**NIFU3 (NifU-like protein 3, chloroplastic) in Arabidopsis thaliana**

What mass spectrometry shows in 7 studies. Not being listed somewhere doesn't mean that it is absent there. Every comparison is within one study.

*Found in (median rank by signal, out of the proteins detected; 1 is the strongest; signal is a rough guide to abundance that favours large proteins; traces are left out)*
* seedling | rank 2400 of 5800 (5 studies, 1500 to 3500)
* whole plant | rank 3600 of 7300 (2 studies, 2500 to 4700)

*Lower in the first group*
* 150 mM NaCl for 2 days vs untreated, in Col-0 [seedlings of Arabidopsis thaliana Col-0]: 2.1× (n=3)